Mesocricetus auratus Nme3 (Nucleoside diphosphate kinase)

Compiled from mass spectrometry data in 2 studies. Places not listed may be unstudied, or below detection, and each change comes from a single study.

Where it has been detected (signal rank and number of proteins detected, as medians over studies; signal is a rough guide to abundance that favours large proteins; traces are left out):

inferior colliculus: no. 1800 of 5000 (1 study)
BHK-21 cells: no. 3800 of 7000 (1 study)

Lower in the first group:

4 °C cold exposure vs 37 °C — hamster BHK-21 fibroblast cells — 1.3× (n=4)